Daphnia magna EOG090X02QX, Nucleolar GTP-binding protein 1

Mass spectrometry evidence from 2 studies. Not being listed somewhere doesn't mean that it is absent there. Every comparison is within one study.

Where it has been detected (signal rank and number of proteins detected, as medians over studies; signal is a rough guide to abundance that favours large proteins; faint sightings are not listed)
whole organism | rank 1400 of 2300 (1 study)
gut | rank 2100 of 5000 (1 study)
whole body | rank 2600 of 4400 (1 study)